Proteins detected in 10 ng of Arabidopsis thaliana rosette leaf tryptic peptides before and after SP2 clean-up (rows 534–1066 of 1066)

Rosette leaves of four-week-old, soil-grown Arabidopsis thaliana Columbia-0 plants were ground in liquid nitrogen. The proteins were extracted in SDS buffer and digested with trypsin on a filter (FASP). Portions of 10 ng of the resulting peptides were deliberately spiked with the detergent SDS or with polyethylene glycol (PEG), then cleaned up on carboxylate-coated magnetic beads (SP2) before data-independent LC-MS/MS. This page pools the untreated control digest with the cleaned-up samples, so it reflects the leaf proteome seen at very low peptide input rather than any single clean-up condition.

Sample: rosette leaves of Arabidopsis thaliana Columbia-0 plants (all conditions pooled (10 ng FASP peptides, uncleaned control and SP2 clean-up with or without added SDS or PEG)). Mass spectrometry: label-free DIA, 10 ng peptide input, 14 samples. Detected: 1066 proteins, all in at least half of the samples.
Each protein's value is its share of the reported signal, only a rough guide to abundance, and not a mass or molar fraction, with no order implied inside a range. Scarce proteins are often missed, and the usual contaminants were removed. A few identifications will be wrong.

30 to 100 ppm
gene,description
ABCG36,ABC transporter G family member 36
accD,"Acetyl-coenzyme A carboxylase carboxyl transferase subunit beta, chloroplastic"
ACLB-1,ATP-citrate synthase beta chain protein 1
ACT2/ACT8,Actin-2
AER,NADPH-dependent oxidoreductase 2-alkenal reductase
AHA1,"ATPase 1, plasma membrane-type"
AHASS1,"Acetolactate synthase small subunit 1, chloroplastic"
AIG2B,Protein AIG2 B
AILP1,Aluminum induced protein with YGL and LRDR motifs
ALATS,Alanine--tRNA ligase
ALBA1,Alba DNA/RNA-binding protein
ALDH2B4,"Aldehyde dehydrogenase family 2 member B4, mitochondrial"
AMY3,"Alpha-amylase 3, chloroplastic"
APS2,ATP sulfurylase 2
APXS,"L-ascorbate peroxidase S, chloroplastic/mitochondrial"
APXT,"L-ascorbate peroxidase T, chloroplastic"
ARGAH2,"Arginase 2, chloroplastic/mitochondrial"
ASE2,"Amidophosphoribosyltransferase 2, chloroplastic"
ASN2,Asparagine synthetase [glutamine-hydrolyzing] 2
ASNAP2,Alpha-soluble NSF attachment protein 2
ASP2,"Aspartate aminotransferase, cytoplasmic isozyme 1"
At1g01080,RNA-binding (RRM/RBD/RNP motifs) family protein
At1g04420,NAD(P)-linked oxidoreductase superfamily protein
At1g06690,"Uncharacterized oxidoreductase At1g06690, chloroplastic"
At1g21500,F24J8.11 protein
At1g23190,"Probable phosphoglucomutase, cytoplasmic 1"
At1g29660,GDSL esterase/lipase At1g29660
At1g29670,GDSL esterase/lipase At1g29670
At1g29880,"Glycine--tRNA ligase, mitochondrial 1"
At1g33600,Leucine-rich repeat (LRR) family protein
At1g67280,"Probable lactoylglutathione lyase, chloroplastic"
At1g78830,EP1-like glycoprotein 2
At2g19940,"Probable N-acetyl-gamma-glutamyl-phosphate reductase, chloroplastic"
At2g20690,Riboflavin synthase
At2g21530,At2g21530
At2g34250,AT2G34250 protein
At2g44310,Calcium-binding EF-hand family protein
At2g44920,"Thylakoid lumenal 15 kDa protein 1, chloroplastic"
At2g45300,"3-phosphoshikimate 1-carboxyvinyltransferase, chloroplastic"
At3g11930,AT3G11930 protein
At3g12390,Nascent polypeptide-associated complex subunit alpha-like protein 1
At3g23600,AT3g23600/MDB19_9
At3g44620,acid phosphatase
At3g52990,Pyruvate kinase
At3g59780,Rhodanese/Cell cycle control phosphatase superfamily protein
At3g62530,ARM repeat superfamily protein
At4g02580,"NADH dehydrogenase [ubiquinone] flavoprotein 2, mitochondrial"
At4g15545,Uncharacterized protein At4g15545
At4g22670,FAM10 family protein At4g22670
At4g30010,AT4g30010/F6G3_40
At4g31490/At4g31480,Coatomer subunit beta-2
At4g34450,Coatomer subunit gamma
At5g02240,Uncharacterized protein At5g02240
At5g06060,Tropinone reductase homolog At5g06060
At5g08530,"NADH dehydrogenase [ubiquinone] flavoprotein 1, mitochondrial"
At5g22580,Stress-response A/B barrel domain-containing protein At5g22580
At5g24490,30S ribosomal protein
At5g35170,"Adenylate kinase 5, chloroplastic"
At5g45170,At5g45170
At5g52840,"Probable NADH dehydrogenase [ubiquinone] 1 alpha subcomplex subunit 5, mitochondrial"
ATX1,Copper transport protein ATX1
AXS2/AXS1,UDP-D-apiose/UDP-D-xylose synthase 2
BCAT3,"Branched-chain-amino-acid aminotransferase 3, chloroplastic"
BG2,"Glucan endo-1,3-beta-glucosidase, acidic isoform"
BGLC1,Glycosyl hydrolase family protein
BOU,Mitochondrial carnitine/acylcarnitine carrier-like protein
BTR1,Protein BTR1
CAC3,"Acetyl-coenzyme A carboxylase carboxyl transferase subunit alpha, chloroplastic"
CAM1/CAM4/CAM2/…,Calmodulin-1
CAP1,Cyclase-associated protein 1
CARA,"Carbamoyl phosphate synthase small chain, chloroplastic"
CBR1,NADH--cytochrome b5 reductase 1
CCOAOMT1,Caffeoyl-CoA O-methyltransferase 1
CCT3,T-complex protein 1 subunit gamma
CCT6B/CCT6A,T-complex protein 1 subunit zeta 2
CCT8,T-complex protein 1 subunit theta
CHLD,"Magnesium-chelatase subunit ChlD, chloroplastic"
CHLH,"Magnesium-chelatase subunit ChlH, chloroplastic"
CHLI2,"Magnesium-chelatase subunit ChlI-2, chloroplastic"
CJD1,"Protein CHLOROPLAST J-LIKE DOMAIN 1, chloroplastic"
CLC2,Clathrin light chain 2
CLPB3,"Chaperone protein ClpB3, chloroplastic"
CLPR1,"ATP-dependent Clp protease proteolytic subunit-related protein 1, chloroplastic"
CML13,Probable calcium-binding protein CML13
CSY4,"Citrate synthase 4, mitochondrial"
CYC1-2,"Cytochrome c1 2, heme protein, mitochondrial"
CYP18-4,Peptidyl-prolyl cis-trans isomerase CYP18-4
CYP37,"Peptidyl-prolyl cis-trans isomerase CYP37, chloroplastic"
CYS4,Cysteine proteinase inhibitor 4
DEGP2,"Protease Do-like 2, chloroplastic"
DHQS,"3-dehydroquinate synthase, chloroplastic"
DHS2,"Phospho-2-dehydro-3-deoxyheptonate aldolase 2, chloroplastic"
DJ1A,Protein DJ-1 homolog A
DJ1B,Protein DJ-1 homolog B
DPE2,4-alpha-glucanotransferase DPE2
DSP4,"Phosphoglucan phosphatase DSP4, chloroplastic"
EBP1,ERBB-3 BINDING PROTEIN 1
EMB1027,"Arginine--tRNA ligase, chloroplastic/mitochondrial"
EMB1467,"NADH dehydrogenase [ubiquinone] iron-sulfur protein 1, mitochondrial"
EMB3003,"Dihydrolipoyllysine-residue acetyltransferase component 5 of pyruvate dehydrogenase complex, chloroplastic"
EMB3147,EMBRYO DEFECTIVE 3147
EMB86,"Alanine--tRNA ligase, chloroplastic/mitochondrial"
F26G5_50,At3g44100
FAD6,"Omega-6 fatty acid desaturase, chloroplastic"
FAP1,Fatty-acid-binding protein 1
FKBP17-2,"Peptidyl-prolyl cis-trans isomerase FKBP17-2, chloroplastic"
FLA2,Fasciclin-like arabinogalactan protein 2
FNRL,F9L1.8 protein
FOLD2,Bifunctional protein FolD 2
FTSH8,"ATP-dependent zinc metalloprotease FTSH 8, chloroplastic"
FTSZ1,"Cell division protein FtsZ homolog 1, chloroplastic"
FUM1,"Fumarate hydratase 1, mitochondrial"
GATB,"Glutamyl-tRNA(Gln) amidotransferase subunit B, chloroplastic/mitochondrial"
GDI2,Guanosine nucleotide diphosphate dissociation inhibitor 2
GPX1,"Phospholipid hydroperoxide glutathione peroxidase 1, chloroplastic"
GPX2,Probable glutathione peroxidase 2
GSH1,"Glutamate--cysteine ligase, chloroplastic"
GSTL2,"Glutathione S-transferase L2, chloroplastic"
GSTL3,Glutathione S-transferase L3
GWD1,"Alpha-glucan water dikinase 1, chloroplastic"
HCF173,"Protein HIGH CHLOROPHYLL FLUORESCENCE PHENOTYPE 173, chloroplastic"
HCF244,"Protein HIGH CHLOROPHYLL FLUORESCENCE PHENOTYPE 244, chloroplastic"
HEME1,"Uroporphyrinogen decarboxylase 1, chloroplastic"
HINT1,Adenylylsulfatase HINT1
HSK,Homoserine kinase
HSP70-10,"Heat shock 70 kDa protein 10, mitochondrial"
HSP70-9/HSP70-10,"Heat shock 70 kDa protein 9, mitochondrial"
IBI1,"Aspartate--tRNA ligase 2, cytoplasmic"
ISPH,"4-hydroxy-3-methylbut-2-enyl diphosphate reductase, chloroplastic"
KETCH1,ARM repeat superfamily protein
KJC1,ADP-glucose pyrophosphorylase family protein
KPNB1,Importin subunit beta-1
LAP2,"Leucine aminopeptidase 2, chloroplastic"
LEA14,Probable desiccation-related protein LEA14
LIL3.2,"Light-harvesting complex-like protein 3 isotype 2, chloroplastic"
LLP,Lectin-like protein
LRX3,Leucine-rich repeat extensin-like protein 3
LTD,Protein LHCP TRANSLOCATION DEFECT
LYSA2,"Diaminopimelate decarboxylase 2, chloroplastic"
MAH20.13,Pyruvate kinase
MEC18.18,Aha1 domain-containing protein
MFP1,MAR-binding filament-like protein 1
MLP423,MLP-like protein 423
MLP43/MLP34,MLP-like protein 43
MNJ8.18,AT5g37360/MNJ8_150
MOJ9.20,Eukaryotic aspartyl protease family protein
MTHFR2,Methylenetetrahydrofolate reductase (NADH) 2
NAD7,NADH dehydrogenase [ubiquinone] iron-sulfur protein 2
NAD9,NADH dehydrogenase [ubiquinone] iron-sulfur protein 3
NCL,Sodium/calcium exchanger NCL
ndhO,"NAD(P)H-quinone oxidoreductase subunit O, chloroplastic"
ndhS,"NAD(P)H-quinone oxidoreductase subunit S, chloroplastic"
ndhU,"NAD(P)H-quinone oxidoreductase subunit U, chloroplastic"
NEET,CDGSH iron-sulfur domain-containing protein NEET
NIT3,Nitrilase 3
NRP1,Nodulin-related protein 1
NUCL1,Nucleolin 1
OASA1,Cysteine synthase 1
OVA3,"Glutamate--tRNA ligase, chloroplastic/mitochondrial"
OVA6,"Proline--tRNA ligase, chloroplastic/mitochondrial"
PAA1/PAA2,Proteasome subunit alpha type-6-A
PAB,"Protein IN CHLOROPLAST ATPASE BIOGENESIS, chloroplastic"
PAB1/PAB2,Proteasome subunit alpha type-2-A
PAB8,Polyadenylate-binding protein 8
PAC1,Proteasome subunit alpha type-4-A
PAE1/PAE2,Proteasome subunit alpha type-5-A
PAE7,Pectin acetylesterase 7
PAF2/PAF1,Proteasome subunit alpha type-1-B
PAG1,Proteasome subunit alpha type-3
PAP8,"Probable plastid-lipid-associated protein 8, chloroplastic"
PATL2,Patellin-2
PBB1/PBB2,Proteasome subunit beta type-7-A
PDF1B,"Peptide deformylase 1B, chloroplastic/mitochondrial"
PDH-E1 ALPHA,"Pyruvate dehydrogenase E1 component subunit alpha-3, chloroplastic"
PDIL1-2,Protein disulfide isomerase-like 1-2
PDIL1-4,Protein disulfide isomerase-like 1-4
PDX11,Pyridoxal 5'-phosphate synthase subunit PDX1.1
PGD2,"6-phosphogluconate dehydrogenase, decarboxylating 2"
PGI1,"Glucose-6-phosphate isomerase 1, chloroplastic"
PGM1,"2,3-bisphosphoglycerate-independent phosphoglycerate mutase 1"
PGM2,"Probable 2,3-bisphosphoglycerate-independent phosphoglycerate mutase 2"
PHB3,"Prohibitin-3, mitochondrial"
PHS1,Alpha-glucan phosphorylase 1
PIN1,Peptidyl-prolyl cis-trans isomerase Pin1
PIP1-5,Probable aquaporin PIP1-5
PIP2-7,Aquaporin PIP2-7
PNSL1,"Photosynthetic NDH subunit of lumenal location 1, chloroplastic"
PNSL5,"Photosynthetic NDH subunit of lumenal location 5, chloroplastic"
PPC3-1.2,Probable protein phosphatase 2C 20
PPD5,"PsbP domain-containing protein 5, chloroplastic"
PPOX1,"Protoporphyrinogen oxidase 1, chloroplastic"
PRXIIB,Peroxiredoxin-2B
PTAC17,At1g80480
QCR7-1,"Cytochrome b-c1 complex subunit 7-1, mitochondrial"
RABG3F,Ras-related protein RABG3f
RANBP1A,Ran-binding protein 1 homolog a
RD29A,Low-temperature-induced 78 kDa protein
RGGA,RGG repeats nuclear RNA binding protein A
RGP2,UDP-arabinopyranose mutase 2
RH15/RH56,DEAD-box ATP-dependent RNA helicase 15
RPL13AA,Large ribosomal subunit protein uL13z
RPL17,Large ribosomal subunit protein bL17c
RPL18AB,Large ribosomal subunit protein eL20y
rpl20,Large ribosomal subunit protein bL20c
RPL21,Large ribosomal subunit protein bL21c
RPL24B/RPL24A,Large ribosomal subunit protein eL24y
RPL27AC/RPL27AB,Large ribosomal subunit protein uL15x
RPL28C,Large ribosomal subunit protein eL28y
RPL4A,Large ribosomal subunit protein uL4z
RPL7D,Large ribosomal subunit protein uL30w
RPN1A,26S proteasome non-ATPase regulatory subunit 2 homolog A
RPP0B,Large ribosomal subunit protein uL10y
RPS10B,Small ribosomal subunit protein eS10y
RPS11C,Small ribosomal subunit protein uS17x
RPS12A,Small ribosomal subunit protein eS12z
RPS16-1,Small ribosomal subunit protein bS16cy
RPS24A,Small ribosomal subunit protein eS24z
RPS24B,Small ribosomal subunit protein eS24y
RPS7A,Small ribosomal subunit protein eS7z
RPT1A,26S proteasome regulatory subunit 7 homolog A
RPT3,26S proteasome regulatory subunit 6B homolog
SAL1,"3'(2'),5'-bisphosphate nucleotidase 1"
SAR1A/SAR1B,Small COPII coat GTPase SAR1A
SDR1,(+)-neomenthol dehydrogenase
SECA1,"Protein translocase subunit SECA1, chloroplastic"
SFGH,S-formylglutathione hydrolase
SIR,"Assimilatory sulfite reductase (ferredoxin), chloroplastic"
SKS5,AT1G76160 protein
SMT2,24-methylenesterol C-methyltransferase 2
SS1,"Starch synthase 1, chloroplastic/amyloplastic"
SSU1,3-isopropylmalate dehydratase small subunit 1
SVR3,"Putative elongation factor TypA-like SVR3, chloroplastic"
SWIB2,Expressed protein
SYNC1,"Asparagine--tRNA ligase, cytoplasmic 1"
SYP71,Syntaxin-71
THFS,Formate--tetrahydrofolate ligase
TIC40,"Protein TIC 40, chloroplastic"
TIC55,"Protein TIC 55, chloroplastic"
TIF3A1,Eukaryotic translation initiation factor 3 subunit A
TIL,Temperature-induced lipocalin-1
TMN8,Transmembrane 9 superfamily member 8
TOC159,"Translocase of chloroplast 159, chloroplastic"
TOM9-2,Mitochondrial import receptor subunit TOM9-2
TRR14,At4g10300
TSB1,"Tryptophan synthase beta chain 1, chloroplastic"
TUBB2/TUBB3,Tubulin beta-2 chain
TUBB4/TUBB5/TUBB6/…,Tubulin beta-4 chain
TUBB5,Tubulin beta-5 chain
UBA1,Ubiquitin-activating enzyme E1 1
UGD3/UGD2,UDP-glucose 6-dehydrogenase 3
UGP2,UTP--glucose-1-phosphate uridylyltransferase 2
UPP,"Uracil phosphoribosyltransferase, chloroplastic"
VHA-a3,V-type proton ATPase subunit a3
VHA-B1/VHA-B3,V-type proton ATPase subunit B1
VHA-D,V-type proton ATPase subunit D
VHA-H,V-type proton ATPase subunit H
VIPP1,"Membrane-associated protein VIPP1, chloroplastic"
VTE3,"2-methyl-6-phytyl-1,4-hydroquinone methyltransferase, chloroplastic"
XTH4,Xyloglucan endotransglucosylase/hydrolase protein 4
XYL1,Alpha-xylosidase 1
YCF37,At2g23670/F26B6.32
ycf4,Photosystem I assembly protein Ycf4

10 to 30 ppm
symbol,name
ABCI6,"ABC transporter I family member 6, chloroplastic"
ABCI7,"Protein ABCI7, chloroplastic"
ACLA-3,ATP-citrate synthase alpha chain protein 3
ACO3,"Aconitate hydratase 3, mitochondrial"
AHA11,"ATPase 11, plasma membrane-type"
AIR12,Auxin-induced in root cultures protein 12
ALDH10A8,"Aminoaldehyde dehydrogenase ALDH10A8, chloroplastic"
ALDH2C4,Aldehyde dehydrogenase family 2 member C4
ALDH5F1,"Succinate-semialdehyde dehydrogenase, mitochondrial"
ALS,"Acetolactate synthase, chloroplastic"
APM1,Aminopeptidase M1
APR2,"5'-adenylylsulfate reductase 2, chloroplastic"
ASP3,"Aspartate aminotransferase 3, chloroplastic"
ASPG1,Protein ASPARTIC PROTEASE IN GUARD CELL 1
At1g01800,AT1G01800 protein
At1g06650/At1g06640,1-aminocyclopropane-1-carboxylate oxidase homolog 3
At1g08110,Lactoylglutathione lyase
At1g09620,"Leucine--tRNA ligase, cytoplasmic"
At1g10590,"Nucleic acid-binding, OB-fold-like protein"
At1g12230,transaldolase
At1g17220,"Translation initiation factor IF-2, chloroplastic"
At1g30630,Coatomer subunit epsilon-1
At1g60710,Probable aldo-keto reductase 4
At1g62020/At2g21390,Coatomer subunit alpha-1
At1g66430,"Probable fructokinase-6, chloroplastic"
At1g75280,Isoflavone reductase homolog P3
At2g20360,"NADH dehydrogenase [ubiquinone] 1 alpha subcomplex subunit 9, mitochondrial"
At2g21960,Expressed protein
At2g24420,AT2G24420 protein
At2g30620,Histone H1.2
At2g33210,"Chaperonin CPN60-like 1, mitochondrial"
At2g33220,NADH dehydrogenase [ubiquinone] 1 alpha subcomplex subunit 13-B
At2g40290,Eukaryotic translation initiation factor 2 subunit alpha homolog
At2g44640,Expressed protein
At2g45180,At2g45180
At2g45990,AT2G45990 protein
At3g05900,Neurofilament protein-like protein
At3g15980,Coatomer subunit beta'-3
At3g17020,AT3g17020/K14A17_14
At3g28290/At3g28300,UPF0496 protein At3g28290
At3g55410,"2-oxoglutarate dehydrogenase, mitochondrial"
At3g58140,"Phenylalanine--tRNA ligase, chloroplastic/mitochondrial"
At4g24830,"Argininosuccinate synthase, chloroplastic"
At4g26910/At5g55070,"Dihydrolipoyllysine-residue succinyltransferase component of 2-oxoglutarate dehydrogenase complex 2, mitochondrial"
At4g39970,Haloacid dehalogenase-like hydrolase domain-containing protein At4g39970
At5g02940,Putative ion channel POLLUX-like 1
At5g05010,Coatomer subunit delta
At5g13450,"ATP synthase subunit O, mitochondrial"
At5g16590,Probable inactive receptor kinase At5g16590
At5g19370,"Rhodanese-like/PpiC domain-containing protein 12, chloroplastic"
At5g27470,"Serine--tRNA ligase, cytoplasmic"
At5g39570,Uncharacterized protein At5g39570
At5g42765,Plasma membrane fusion protein
At5g55070,"Dihydrolipoyllysine-residue succinyltransferase component of 2-oxoglutarate dehydrogenase complex 1, mitochondrial"
At5g64460,Phosphoglycerate mutase-like protein 1
ATP1,"Probable pterin-4-alpha-carbinolamine dehydratase, chloroplastic"
ATS1,"Glycerol-3-phosphate acyltransferase, chloroplastic"
ATUSP,AT3g53990
AXS1,UDP-D-apiose/UDP-D-xylose synthase 1
BAM3,"Beta-amylase 3, chloroplastic"
BGLU44,Beta-glucosidase 44
CAD4,Cinnamyl alcohol dehydrogenase 4
CARB,"Carbamoyl phosphate synthase arginine-specific large chain, chloroplastic"
CBR2,NADH-cytochrome b5 reductase-like protein
CCB1,"Protein COFACTOR ASSEMBLY OF COMPLEX C SUBUNIT B CCB1, chloroplastic"
CCT1,T-complex protein 1 subunit alpha
CCT2,T-complex protein 1 subunit beta
CCT4,T-complex protein 1 subunit delta
CCT5,T-complex protein 1 subunit epsilon
CCT7,T-complex protein 1 subunit eta
CGE2,GrpE protein homolog
CLPP4,"ATP-dependent Clp protease proteolytic subunit 4, chloroplastic"
CLPP6,"ATP-dependent Clp protease proteolytic subunit 6, chloroplastic"
CLPR3,"ATP-dependent Clp protease proteolytic subunit-related protein 3, chloroplastic"
CML14/CML13,Probable calcium-binding protein CML14
CuAOalpha2,"Amine oxidase [copper-containing] alpha 2, peroxisomal"
CYP20-1,Peptidyl-prolyl cis-trans isomerase CYP20-1
CYTC-1,Cytochrome c-1
DAPF,"Diaminopimelate epimerase, chloroplastic"
DIM,Delta(24)-sterol reductase
DIT1,"Dicarboxylate transporter 1, chloroplastic"
DJ1F,DJ-1 protein homolog F
DRP1A,Phragmoplastin DRP1A
DRP2A,Dynamin-2A
EIF(ISO)4G1,Eukaryotic translation initiation factor isoform 4G-1
EIF2B,Eukaryotic translation initiation factor 2 subunit beta
EMB2247,"Valine--tRNA ligase, chloroplastic/mitochondrial 2"
EMB2761,"Threonine--tRNA ligase, chloroplastic/mitochondrial 2"
ERD7,"Protein EARLY-RESPONSIVE TO DEHYDRATION 7, chloroplastic"
F22O6_120,At3g52500
FAB2,"Stearoyl-[acyl-carrier-protein] 9-desaturase 7, chloroplastic"
FIB2/FIB1,rRNA 2'-O-methyltransferase fibrillarin 2
FKBP15-2,Peptidyl-prolyl cis-trans isomerase FKBP15-2
FKBP18,"Peptidyl-prolyl cis-trans isomerase FKBP18, chloroplastic"
FKBP62,Peptidyl-prolyl cis-trans isomerase FKBP62
FKFBP,"6-phosphofructo-2-kinase/fructose-2,6-bisphosphatase"
GAMMACAL2,"Gamma carbonic anhydrase-like 2, mitochondrial"
GBSS1,"Granule-bound starch synthase 1, chloroplastic/amyloplastic"
GDH1,Glutamate dehydrogenase 1
GGP1,Gamma-glutamyl peptidase 1
GLT1,"Glutamate synthase 1 [NADH], chloroplastic"
GRF4,14-3-3-like protein GF14 phi
GRF5,14-3-3-like protein GF14 upsilon
GRXS16,"Bifunctional monothiol glutaredoxin-S16, chloroplastic"
GSL-OH,Probable 2-oxoacid dependent dioxygenase
GWD3,"Phosphoglucan, water dikinase, chloroplastic"
HCF164,"Thioredoxin-like protein HCF164, chloroplastic"
HEMA1,"Glutamyl-tRNA reductase 1, chloroplastic"
HIR3,Hypersensitive-induced response protein 3
HISN8,"Histidinol dehydrogenase, chloroplastic"
HOL1,Thiocyanate methyltransferase 1
HOP1,Hsp70-Hsp90 organizing protein 1
IIL1,"3-isopropylmalate dehydratase large subunit, chloroplastic"
IPMS1,"2-isopropylmalate synthase 1, chloroplastic"
ISPF,"2-C-methyl-D-erythritol 2,4-cyclodiphosphate synthase, chloroplastic"
KEA1,"K(+) efflux antiporter 1, chloroplastic"
KIN1,Stress-induced protein KIN1
LACS4,Long chain acyl-CoA synthetase 4
LTA2,"Dihydrolipoyllysine-residue acetyltransferase component 4 of pyruvate dehydrogenase complex, chloroplastic"
MAH20.10,Ribosomal RNA small subunit methyltransferase J
MAP1B,"Methionine aminopeptidase 1B, chloroplastic"
MBD10,Methyl-CpG-binding domain-containing protein 10
MIF21.11,indole-3-glycerol-phosphate synthase
MRH10.6,Gb|AAD20086.1
MXC17.8,AT5g24690/MXC17_8
NAA15,N-terminal acetyltransferase A complex auxiliary subunit NAA15
NAD-ME1,"NAD-dependent malic enzyme 1, mitochondrial"
NAD-ME2,"NAD-dependent malic enzyme 2, mitochondrial"
NAP1;2,Nucleosome assembly protein 1;2
ndhH,"NAD(P)H-quinone oxidoreductase subunit H, chloroplastic"
NIA2,Nitrate reductase [NADH] 2
NLP3,"Omega-amidase, chloroplastic"
NMT2,Phosphoethanolamine N-methyltransferase 2
NTF2B,Nuclear transport factor 2B
OSCA3.1,Hyperosmolality-gated Ca2+ permeable channel 3.1
OST48,Dolichyl-diphosphooligosaccharide--protein glycosyltransferase 48 kDa subunit
PAB2,Polyadenylate-binding protein 2
PAB4,Polyadenylate-binding protein 4
PAO,"Pheophorbide a oxygenase, chloroplastic"
PAT1,"Anthranilate phosphoribosyltransferase, chloroplastic"
PATL3,Patellin-3
PDS,"15-cis-phytoene desaturase, chloroplastic/chromoplastic"
PED1,"3-ketoacyl-CoA thiolase 2, peroxisomal"
PER12,Peroxidase 12
petD,Cytochrome b6-f complex subunit 4
PEX11D,Peroxisomal membrane protein 11D
PFP-ALPHA2/PFP-ALPHA1,Pyrophosphate--fructose 6-phosphate 1-phosphotransferase subunit alpha 2
PHOT1,Phototropin-1
PIP1-1/PIP1-2,Aquaporin PIP1-1
PKP2,Plastidial pyruvate kinase 2
PMD2,Peroxisomal and mitochondrial division factor 2
PMM,Phosphomannomutase
PNP1,"Polyribonucleotide nucleotidyltransferase 1, chloroplastic"
PNSB4,"Photosynthetic NDH subunit of subcomplex B 4, chloroplastic"
PNSL3,"Photosynthetic NDH subunit of lumenal location 3, chloroplastic"
POP2,"Gamma-aminobutyrate transaminase POP2, mitochondrial"
PPC1,Phosphoenolpyruvate carboxylase 1
PPD3,"PsbP domain-containing protein 3, chloroplastic"
PPD4,"PsbP domain-containing protein 4, chloroplastic"
PSA3,"Photosystem I assembly factor PSA3, chloroplastic"
PYRE-F,Uridine 5'-monophosphate synthase
RABA2C,Ras-related protein RABA2c
RABA4A,Ras-related protein RABA4a
RABE1C,Ras-related protein RABE1c
RABH1B,Ras-related protein RABH1b
RACK1B/RACK1C,Small ribosomal subunit protein RACK1y
RAD23C,Ubiquitin receptor RAD23c
REC1,Protein REDUCED CHLOROPLAST COVERAGE 1
REC2,Protein REDUCED CHLOROPLAST COVERAGE 2
RPN11,26S proteasome non-ATPase regulatory subunit 14 homolog
RPN2,Dolichyl-diphosphooligosaccharide--protein glycosyltransferase subunit 2
RPN3A,26S proteasome non-ATPase regulatory subunit 3 homolog A
RPN7,26S proteasome non-ATPase regulatory subunit 6 homolog
RPN8A,26S proteasome non-ATPase regulatory subunit 7 homolog A
rps11,Small ribosomal subunit protein uS11c
RPT2B/RPT2A,26S proteasome regulatory subunit 4 homolog B
RUB2/RUB1,Ubiquitin-NEDD8-like protein RUB2
SAFE1,Rubisco methyltransferase family protein
SAHH2,Adenosylhomocysteinase 2
SAM1,S-adenosylmethionine synthase 1
SBT1.4,Subtilisin-like protease SBT1.4
SBT1.7,Subtilisin-like protease SBT1.7
SDP,"Nucleic acid-binding, OB-fold-like protein"
SEC31B,Protein transport protein SEC31 homolog B
SFR2,"Galactolipid galactosyltransferase SFR2, chloroplastic"
SGT1B,Protein SGT1 homolog B
SHM3,"Serine hydroxymethyltransferase 3, chloroplastic"
SKP1A,SKP1-like protein 1A
SOX,Sulfite oxidase
STN7,"Serine/threonine-protein kinase STN7, chloroplastic"
STR10,Rhodanese-like domain-containing protein 10
SYT1,Synaptotagmin-1
TATB,"Sec-independent protein translocase protein TATB, chloroplastic"
THRRS,"Threonine--tRNA ligase, mitochondrial 1"
TIF3C1,Eukaryotic translation initiation factor 3 subunit C
TIF3I1,Eukaryotic translation initiation factor 3 subunit I
TOC34,"Translocase of chloroplast 34, chloroplastic"
TOC75-3,"Protein TOC75-3, chloroplastic"
TPP2,Tripeptidyl-peptidase 2
TUBB6,Tubulin beta-6 chain
TUBB9,Tubulin beta-9 chain
UGT88A1,UDP-glycosyltransferase 88A1
UP3,Stress-response A/B barrel domain-containing protein UP3
UVR8,Ultraviolet-B receptor UVR8
VDE1,"Violaxanthin de-epoxidase, chloroplastic"
VHA-F,V-type proton ATPase subunit F
VLN2,Villin-2
VTC4,Inositol-phosphate phosphatase
XYLA,Xylose isomerase
YchF1,Obg-like ATPase 1
ZDS1,"Zeta-carotene desaturase, chloroplastic/chromoplastic"

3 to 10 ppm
symbol,protein
ACLA-1,ATP-citrate synthase alpha chain protein 1
AMC4,Metacaspase-4
APA1,Aspartic proteinase A1
At1g18070,T10F20.8 protein
At1g54500,At1g54500/F20D21_31
At1g55450,S-adenosyl-L-methionine-dependent methyltransferases superfamily protein
At1g70820,"phosphoglucomutase (alpha-D-glucose-1,6-bisphosphate-dependent)"
At2g21390,Coatomer subunit alpha-2
At2g35040,AICARFT/IMPCHase bienzyme family protein
At2g37500,"Arginine biosynthesis bifunctional protein ArgJ, chloroplastic"
At5g10920,"Argininosuccinate lyase, chloroplastic"
At5g59250,"D-xylose-proton symporter-like 3, chloroplastic"
At5g66090,Cell wall integrity/stress response component
BETAC-AD/BETAB-AD,Beta-adaptin-like protein C
BPA1,Binding partner of ACD11 1
BXL4,Beta-D-xylosidase 4
CCD4,"Probable carotenoid cleavage dioxygenase 4, chloroplastic"
CLB,Calcium-dependent lipid-binding protein
CP33C,At4g09040
DVR,"Divinyl chlorophyllide a 8-vinyl-reductase, chloroplastic"
EMB2004,RNI-like superfamily protein
ENGD-2,Obg-like ATPase 1
F15H11.2,At1g70770
F21O3.19,2Fe-2S ferredoxin-like superfamily protein
FFC,"Signal recognition particle subunit SRP54, chloroplastic"
FTSZ2-1,"Cell division protein FtsZ homolog 2-1, chloroplastic"
G6PD1,"Glucose-6-phosphate 1-dehydrogenase 1, chloroplastic"
GATA,"Glutamyl-tRNA(Gln) amidotransferase subunit A, chloroplastic/mitochondrial"
GLB1,Nitrogen regulatory protein P-II homolog
GLN1-1/GLN1-2,Glutamine synthetase cytosolic isozyme 1-1
GLY3,"Persulfide dioxygenase ETHE1 homolog, mitochondrial"
GSTU13,Glutathione S-transferase U13
HSP70-17,Heat shock 70 kDa protein 17
IDH1,"Isocitrate dehydrogenase [NAD] regulatory subunit 1, mitochondrial"
IF3-2,"Translation initiation factor IF3-2, chloroplastic"
IPP2,"Isopentenyl-diphosphate Delta-isomerase II, chloroplastic"
JAL35,Jacalin-related lectin 35
LSMT-L,"[Fructose-bisphosphate aldolase]-lysine N-methyltransferase, chloroplastic"
MDAR2,Monodehydroascorbate reductase 2
MJC20.7,Metal-dependent protein hydrolase
ML3,MD-2-related lipid-recognition protein 3
NUDT3,Nudix hydrolase 3
PAE11,Pectin acetylesterase 11
PAP12,"Probable plastid-lipid-associated protein 12, chloroplastic"
PDX13,Pyridoxal 5'-phosphate synthase subunit PDX1.3
PHB2,"Prohibitin-2, mitochondrial"
PYRB,"Aspartate carbamoyltransferase, chloroplastic"
RABB1C,Ras-related protein RABB1c
RAF1.2,"Rubisco accumulation factor 1.2, chloroplastic"
RBB1,A-kinase anchor-like protein
RD22,BURP domain protein RD22
RPL28A,Large ribosomal subunit protein eL28z
STR1,"Thiosulfate/3-mercaptopyruvate sulfurtransferase 1, mitochondrial"
T3M22.5,Metallo-hydrolase/oxidoreductase superfamily protein
THIC,"Phosphomethylpyrimidine synthase, chloroplastic"
TIF3E1,Eukaryotic translation initiation factor 3 subunit E
UCR1-1/UCR1-2,"Cytochrome b-c1 complex subunit Rieske-1, mitochondrial"
UMK3,UMP-CMP kinase 3

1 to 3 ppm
symbol,protein_name
RHD3,Protein ROOT HAIR DEFECTIVE 3
UGT74C1,UDP-glycosyltransferase 74C1